**PC 16:1_16:1**

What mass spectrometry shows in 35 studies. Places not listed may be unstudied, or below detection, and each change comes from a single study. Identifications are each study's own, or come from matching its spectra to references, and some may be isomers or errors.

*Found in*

liver (Mus musculus) — 3 studies
blood plasma (Homo sapiens) — 2 studies
MDA-MB-231 cells (Homo sapiens) — 2 studies
MIA PaCa-2 cells (Homo sapiens) — 2 studies
Hep3B cells (Homo sapiens) — 2 studies
ear skin (Mus musculus) — 2 studies
blood serum (Mus musculus) — 2 studies
right ventricle (Ovis aries) — 2 studies
Abram cells (Canis lupus familiaris) — 1 study
Angus cells (Canis lupus familiaris) — 1 study
Bliley cells (Canis lupus familiaris) — 1 study
C2 cells (Canis lupus familiaris) — 1 study
CML10C2 cells (Canis lupus familiaris) — 1 study
CML6M cells (Canis lupus familiaris) — 1 study
CMT12 cells (Canis lupus familiaris) — 1 study
CMT27 cells (Canis lupus familiaris) — 1 study
CTAC cells (Canis lupus familiaris) — 1 study
Cindy-HSA cells (Canis lupus familiaris) — 1 study
D17 cells (Canis lupus familiaris) — 1 study
DH82 cells (Canis lupus familiaris) — 1 study
Den-HSA cells (Canis lupus familiaris) — 1 study
Gracie cells (Canis lupus familiaris) — 1 study
HMPOS cells (Canis lupus familiaris) — 1 study
Jones cells (Canis lupus familiaris) — 1 study
Kinsey cells (Canis lupus familiaris) — 1 study
Moresco cells (Canis lupus familiaris) — 1 study
Nike cells (Canis lupus familiaris) — 1 study
OS24 cells (Canis lupus familiaris) — 1 study
OSA8 cells (Canis lupus familiaris) — 1 study
PARKS cells (Canis lupus familiaris) — 1 study
SB cells (Canis lupus familiaris) — 1 study
STSA-1 cells (Canis lupus familiaris) — 1 study
Tyler1 cells (Canis lupus familiaris) — 1 study
Tyler2 cells (Canis lupus familiaris) — 1 study
Yamane cells (Canis lupus familiaris) — 1 study
skeletal muscle (Danio rerio) — 1 study
head (Drosophila melanogaster) — 1 study
HEK293 cells (Homo sapiens) — 1 study
tongue (Homo sapiens) — 1 study
dedifferentiated liposarcoma cells (Homo sapiens) — 1 study
A375 cells (Homo sapiens) — 1 study
A549 cells (Homo sapiens) — 1 study
A549 cells (Homo sapiens with Rickettsia parkeri) — 1 study
HCT116 spheroids (Homo sapiens) — 1 study
HT-29 spheroids (Homo sapiens) — 1 study
aortic valve (Homo sapiens) — 1 study
U2OS cells (Homo sapiens) — 1 study
PANC-1 cells (Homo sapiens) — 1 study
RCC4 cells (Homo sapiens) — 1 study
dorsolateral prefrontal cortex (Homo sapiens) — 1 study
adipocyte spheroids (Homo sapiens) — 1 study
C2C12 cells (Mus musculus) — 1 study
eye (Mus musculus) — 1 study
white adipose tissue (Mus musculus) — 1 study
retina (Mus musculus) — 1 study
embryonic fibroblasts (Mus musculus) — 1 study
KPC cells (Mus musculus) — 1 study
mPDAC1 cells (Mus musculus) — 1 study
pancreatic cancer cells (Mus musculus) — 1 study
bone marrow-derived macrophages (Mus musculus) — 1 study
optic chiasm (Xenopus laevis) — 1 study
optic tectum (Xenopus laevis) — 1 study

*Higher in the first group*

ranolazine vs no ranolazine, in vemurafenib-resistant cells [human A375 melanoma cells]: 1.8-fold (n=4)
1 µM forskolin (3 h, lipolysis) vs DMSO control [TERT-hWA adipocyte spheroids]: 1.7-fold (n=3)
deoxycholic acid in drinking water vs plain water, both on chow diet [serum of adult male C57BL/6 mice]: 1.9-fold (n=11)
LPS plus IFNγ vs untreated [bone marrow-derived macrophages from mice]: 4-fold (n=4)
cerulenin (IC50, 48 h) vs control [human HCT 116 colorectal cancer spheroids]: 1.9-fold (n=5)
gemcitabine-resistant vs control [human Panc1 pancreatic ductal adenocarcinoma cells]: 2.8-fold (n=3)
lipid-depleted vs lipid-replete serum, in RPMI [KrasG12D; Trp53-null mouse pancreatic ductal adenocarcinoma cells (mPDAC1) cultured in RPMI-1640]: 11-fold (n=3)
lipid-depleted vs lipid-replete serum, in TIFM [KrasG12D; Trp53-null mouse pancreatic ductal adenocarcinoma cells (mPDAC1) cultured in TIFM]: 8.1-fold (n=3)
lipid-depleted vs lipid-replete serum, in TIFM + arginine [KrasG12D; Trp53-null mouse pancreatic ductal adenocarcinoma cells (mPDAC1) cultured in TIFM supplemented with 1.149 mM arginine]: 4.8-fold (n=3)

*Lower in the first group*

Spade vs wild type at 10 weeks [ear skin of mice at 10 weeks of age]: 1.7-fold (n=3)
alpha-eleostearic acid (50 uM, 24 h) vs vehicle, in TIFM [mouse pancreatic ductal adenocarcinoma mPDAC1 cells cultured in tumor interstitial fluid medium (TIFM)]: 1.5-fold (n=3)
alpha-eleostearic acid (50 uM, 24 h) vs vehicle, in TIFM plus arginine [mouse pancreatic ductal adenocarcinoma mPDAC1 cells cultured in TIFM supplemented with arginine (1.149 mM)]: 1.7-fold (n=3)